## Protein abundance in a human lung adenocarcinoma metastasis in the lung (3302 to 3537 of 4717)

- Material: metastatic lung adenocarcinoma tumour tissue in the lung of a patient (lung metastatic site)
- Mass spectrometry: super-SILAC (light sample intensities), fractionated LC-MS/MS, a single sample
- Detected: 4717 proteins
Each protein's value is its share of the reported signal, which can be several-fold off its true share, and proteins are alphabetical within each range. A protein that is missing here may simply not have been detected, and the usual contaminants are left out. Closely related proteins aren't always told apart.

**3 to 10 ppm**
Gene name	Description
ACADS	Short-chain specific acyl-CoA dehydrogenase, mitochondrial
ACOT8	Acyl-coenzyme A thioesterase 8
ACOX3	Peroxisomal acyl-coenzyme A oxidase 3
ADSS1	Adenylosuccinate synthetase isozyme 1
AFM	Afamin
AKAP10	A-kinase anchor protein 10, mitochondrial
AKR1D1	Aldo-keto reductase family 1 member D1
ANO10	Anoctamin-10
ARHGAP35	Rho GTPase-activating protein 35
ARHGAP5	Rho GTPase-activating protein 5
ASCC2	Activating signal cointegrator 1 complex subunit 2
ASF1A	Histone chaperone ASF1A
ASH2L	Set1/Ash2 histone methyltransferase complex subunit ASH2
ASRGL1	Isoaspartyl peptidase/L-asparaginase
ATF7IP	Activating transcription factor 7-interacting protein 1
ATRIP	ATR-interacting protein
ATXN3	Ataxin-3
BCAS2	Pre-mRNA-splicing factor SPF27
BNIP1	Vesicle transport protein SEC20
BPGM	Bisphosphoglycerate mutase
C11orf98	Uncharacterized protein C11orf98
C5	Complement C5
CAMK2G	Calcium/calmodulin-dependent protein kinase type II subunit gamma
CAMSAP2	Calmodulin-regulated spectrin-associated protein 2
CBX8	Chromobox protein homolog 8
CD163	Scavenger receptor cysteine-rich type 1 protein M130
CDC73	Parafibromin
CDKN2AIP	CDKN2A-interacting protein
CDKN2AIPNL	CDKN2AIP N-terminal-like protein
CETN2	Centrin-2
CFDP1	Craniofacial development protein 1
CHMP4A	Charged multivesicular body protein 4a
CIAO2B	Cytosolic iron-sulfur assembly component 2B
CMC2	COX assembly mitochondrial protein 2 homolog
CNOT11	CCR4-NOT transcription complex subunit 11
CNPY4	Protein canopy homolog 4
COG4	Conserved oligomeric Golgi complex subunit 4
COPS7B	COP9 signalosome complex subunit 7b
CRNKL1	Crooked neck-like protein 1
CTPS2	CTP synthase 2
CWF19L1	CWF19-like protein 1
DHX36	ATP-dependent DNA/RNA helicase DHX36
DIS3L2	DIS3-like exonuclease 2
DLG3	Disks large homolog 3
DLGAP4	Disks large-associated protein 4
DMAP1	DNA methyltransferase 1-associated protein 1
DPCD	Protein DPCD
DRG2	Developmentally-regulated GTP-binding protein 2
DVL2	Segment polarity protein dishevelled homolog DVL-2
DYNLT3	Dynein light chain Tctex-type 3
EED	Polycomb protein EED
EIF1AD	Probable RNA-binding protein EIF1AD
EIF2D	Eukaryotic translation initiation factor 2D
ELMO3	Engulfment and cell motility protein 3
EML3	Echinoderm microtubule-associated protein-like 3
EOGT	EGF domain-specific O-linked N-acetylglucosamine transferase
EPM2AIP1	EPM2A-interacting protein 1
EPS8L1	Epidermal growth factor receptor kinase substrate 8-like protein 1
EXOC6B	Exocyst complex component 6B
EXOC8	Exocyst complex component 8
EXOSC8	Exosome complex component RRP43
FAP	Prolyl endopeptidase FAP
FASTKD2	FAST kinase domain-containing protein 2, mitochondrial
FKBP9	Peptidyl-prolyl cis-trans isomerase FKBP9
FMNL2	Formin-like protein 2
FRG1	Protein FRG1
FRYL	Protein furry homolog-like
FTO	Alpha-ketoglutarate-dependent dioxygenase FTO
GABPA	GA-binding protein alpha chain
GALNT1	Polypeptide N-acetylgalactosaminyltransferase 1
GCDH	Glutaryl-CoA dehydrogenase, mitochondrial
GCSH	Glycine cleavage system H protein, mitochondrial
GFER	FAD-linked sulfhydryl oxidase ALR
GLMN	Glomulin
GLYR1	Cytokine-like nuclear factor N-PAC
GNE	Bifunctional UDP-N-acetylglucosamine 2-epimerase/N-acetylmannosamine kinase
GOLT1B	Vesicle transport protein GOT1B
GPX3	Glutathione peroxidase 3
GSTT2	Glutathione S-transferase theta-2
GTF3C3	General transcription factor 3C polypeptide 3
HARS2	Histidine--tRNA ligase, mitochondrial
HLA-DPA1	HLA class II histocompatibility antigen, DP alpha 1 chain
HSF1	Heat shock factor protein 1
IGF2BP1	Insulin-like growth factor 2 mRNA-binding protein 1
ITCH	E3 ubiquitin-protein ligase Itchy homolog
KIF11	Kinesin-like protein KIF11
KIF15	Kinesin-like protein KIF15
KRI1	Protein KRI1 homolog
LBR	Delta(14)-sterol reductase LBR
LIG3	DNA ligase 3
LLGL2	LLGL scribble cell polarity complex component 2
LPCAT2	Lysophosphatidylcholine acyltransferase 2
LPCAT3	Lysophospholipid acyltransferase 5
LRRC1	Leucine-rich repeat-containing protein 1
LRRC57	Leucine-rich repeat-containing protein 57
MAK16	Protein MAK16 homolog
MAPRE2	Microtubule-associated protein RP/EB family member 2
MBD2	Methyl-CpG-binding domain protein 2
MDC1	Mediator of DNA damage checkpoint protein 1
MGAT2	Alpha-1,6-mannosyl-glycoprotein 2-beta-N-acetylglucosaminyltransferase
MGMT	Methylated-DNA--protein-cysteine methyltransferase
MIF4GD	MIF4G domain-containing protein
MIPEP	Mitochondrial intermediate peptidase
MLKL	Mixed lineage kinase domain-like protein
MLST8	Target of rapamycin complex subunit LST8
MMGT1	ER membrane protein complex subunit 5
MRPL2	Large ribosomal subunit protein uL2m
MRPL21	Large ribosomal subunit protein bL21m
MRPS2	Small ribosomal subunit protein uS2m
MSRB2	Methionine-R-sulfoxide reductase B2, mitochondrial
MTA1	Metastasis-associated protein MTA1
MTA3	Metastasis-associated protein MTA3
MVB12A	Multivesicular body subunit 12A
MYEF2	Myelin expression factor 2
MYO5B	Unconventional myosin-Vb
NACC1	Nucleus accumbens-associated protein 1
NBN	Nibrin
NCOA7	Nuclear receptor coactivator 7
NDUFS7	NADH dehydrogenase [ubiquinone] iron-sulfur protein 7, mitochondrial
NECTIN2	Nectin-2
NEDD4L	E3 ubiquitin-protein ligase NEDD4-like
NELFA	Negative elongation factor A
NFYC	Nuclear transcription factor Y subunit gamma
NIBAN1	Protein Niban 1
NIP7	60S ribosome subunit biogenesis protein NIP7 homolog
NOL11	Nucleolar protein 11
NT5E	5'-nucleotidase
NUDCD3	NudC domain-containing protein 3
NUDT4	Diphosphoinositol polyphosphate phosphohydrolase 2
NUP188	Nucleoporin NUP188
ORMDL2	ORM1-like protein 2
OTUD6B	Deubiquitinase OTUD6B
PDLIM2	PDZ and LIM domain protein 2
PDPK1	3-phosphoinositide-dependent protein kinase 1
PDXP	Chronophin
PIH1D1	PIH1 domain-containing protein 1
PIR	Pirin
PNKD	Probable thioesterase PNKD
PNKP	Bifunctional polynucleotide phosphatase/kinase
POFUT2	GDP-fucose protein O-fucosyltransferase 2
POLD2	DNA polymerase delta subunit 2
POLR3D	DNA-directed RNA polymerase III subunit RPC4
POP1	Ribonucleases P/MRP protein subunit POP1
PPFIBP1	Liprin-beta-1
PPOX	Protoporphyrinogen oxidase
PPP1R21	Protein phosphatase 1 regulatory subunit 21
PRC1	Protein regulator of cytokinesis 1
PRKCA	Protein kinase C alpha type
PRKCI	Protein kinase C iota type
PRRC2A	Protein PRRC2A
PTDSS2	Phosphatidylserine synthase 2
PTGES2	Prostaglandin E synthase 2
PTP4A2	Protein tyrosine phosphatase type IVA 2
PTPRC	Receptor-type tyrosine-protein phosphatase C
RBBP9	Serine hydrolase RBBP9
RBM15	RNA-binding protein 15
RBP4	Retinol-binding protein 4
RDH14	Retinol dehydrogenase 14
RHOT1	Mitochondrial Rho GTPase 1
RINT1	RAD50-interacting protein 1
RIPK1	Receptor-interacting serine/threonine-protein kinase 1
RNASET2	Ribonuclease T2
RPS6KA5/RPS6KA4	Ribosomal protein S6 kinase alpha-5
RPTOR	Regulatory-associated protein of mTOR
RRP1	Ribosomal RNA processing protein 1 homolog A
RRP15	RRP15-like protein
RTCA	RNA 3'-terminal phosphate cyclase
SAP30	Histone deacetylase complex subunit SAP30
SCO1	Protein SCO1 homolog, mitochondrial
SGPP1	Sphingosine-1-phosphate phosphatase 1
SLAIN2	SLAIN motif-containing protein 2
SLC12A4	Solute carrier family 12 member 4
SLC33A1	Acetyl-coenzyme A transporter 1
SLFN5	Schlafen family member 5
SMARCD2	SWI/SNF-related matrix-associated actin-dependent regulator of chromatin subfamily D member 2
SNAPIN	SNARE-associated protein Snapin
SNRPG	Small nuclear ribonucleoprotein G
SNX17	Sorting nexin-17
SNX30	Sorting nexin-30
SNX7	Sorting nexin-7
SP1	Transcription factor Sp1
SPECC1L	Cytospin-A
SQLE	Squalene monooxygenase
SRSF4	Serine/arginine-rich splicing factor 4
SRXN1	Sulfiredoxin-1
STEAP3	Metalloreductase STEAP3
STRBP	Spermatid perinuclear RNA-binding protein
SUPT4H1	Transcription elongation factor SPT4
SYK	Tyrosine-protein kinase SYK
TACC1	Transforming acidic coiled-coil-containing protein 1
TARBP2	RISC-loading complex subunit TARBP2
TAX1BP1	Tax1-binding protein 1
TEX10	Testis-expressed protein 10
TIA1	Cytotoxic granule associated RNA binding protein TIA1
TIMM23/TIMM23B	Mitochondrial import inner membrane translocase subunit Tim23
TIMM8B	Mitochondrial import inner membrane translocase subunit Tim8 B
TM9SF1	Transmembrane 9 superfamily member 1
TOX4/TOX/TOX3	TOX high mobility group box family member 4
TRAFD1	TRAF-type zinc finger domain-containing protein 1
TRMT1	tRNA (guanine(26)-N(2))-dimethyltransferase
TRMT6	tRNA (adenine(58)-N(1))-methyltransferase non-catalytic subunit TRM6
TSPAN6	Tetraspanin-6
TSSC4	U5 small nuclear ribonucleoprotein TSSC4
TUBB4A	Tubulin beta-4A chain
UPF2	Regulator of nonsense transcripts 2
USP34	Ubiquitin carboxyl-terminal hydrolase 34
UTP14A	U3 small nucleolar RNA-associated protein 14 homolog A
VAMP5	Vesicle-associated membrane protein 5
VKORC1L1	Vitamin K epoxide reductase complex subunit 1-like protein 1
VPS18	Vacuolar protein sorting-associated protein 18 homolog
VPS37B	Vacuolar protein sorting-associated protein 37B
VPS51	Vacuolar protein sorting-associated protein 51 homolog
WARS2	Tryptophan--tRNA ligase, mitochondrial
WDHD1	WD repeat and HMG-box DNA-binding protein 1
WDR11	WD repeat-containing protein 11
WDR18	WD repeat-containing protein 18
WDR3	WD repeat-containing protein 3
WDR41	WD repeat-containing protein 41
XP_005246621	
XP_005249843	
XP_005252308	
XP_005253887	
XP_005254152	
XP_005263936	
XP_005269989	
XP_005270999	
XP_005276563	
XP_006710348	
XP_006711912	
YME1L1	ATP-dependent zinc metalloprotease YME1L1
YTHDF1	YTH domain-containing family protein 1
ZC3H14	Zinc finger CCCH domain-containing protein 14
ZC3H4	Zinc finger CCCH domain-containing protein 4
ZCCHC8	Zinc finger CCHC domain-containing protein 8
ZDHHC5	Palmitoyltransferase ZDHHC5
ZNF598	E3 ubiquitin-protein ligase ZNF598